mxe Interferon-induced GTP-binding protein MxE in Danio rerio [ENSDARP00000091708]

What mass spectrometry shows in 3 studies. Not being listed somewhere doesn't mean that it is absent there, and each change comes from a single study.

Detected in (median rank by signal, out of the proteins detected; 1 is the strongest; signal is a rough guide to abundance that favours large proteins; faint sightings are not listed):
- ventricle: no. 1200 of 5000 (1 study)
- atrium: no. 1300 of 5300 (1 study)
- sperm: no. 2700 of 4700 (1 study)

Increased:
- day 28 (late stationary phase) vs day 4 (early exponential phase) [zebrafish PAC2 embryonic cell line cultured cells]: quantified only in day 28 (n=3)